## Vitis vinifera VIT_08s0058g00570 (Macrophage migration inhibitory factor-like)

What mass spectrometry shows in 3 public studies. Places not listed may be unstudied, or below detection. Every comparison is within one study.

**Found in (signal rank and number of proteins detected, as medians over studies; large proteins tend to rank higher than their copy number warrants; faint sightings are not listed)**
leaf  rank 250 of 2900 (1 study)
young leaf  rank 240 of 2400 (1 study)
leaf (Vitis vinifera with Grapevine red blotch virus)  rank 290 of 3000 (1 study)
berry skin  rank 190 of 1000 (1 study)
young leaf (Vitis vinifera with Grapevine red blotch virus)  rank 300 of 2400 (1 study)
berry skin (Vitis vinifera with Vitis berlandieri with Vitis riparia)  rank 220 of 1000 (1 study)
berry skin (Vitis vinifera with Vitis labrusca)  rank 240 of 820 (1 study)
leaf petiole (Vitis vinifera with Grapevine red blotch virus)  rank 560 of 4000 (1 study)
leaf petiole  rank 900 of 3900 (1 study)
berry mesocarp  rank 850 of 1400 (1 study)

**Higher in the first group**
berry mesocarp of Niagara Rosada grapevine | post-veraison vs pre-veraison | 5.8-fold (n=3)
berry mesocarp of Niagara Rosada grapevine | post-veraison vs veraison | 4.2-fold (n=3)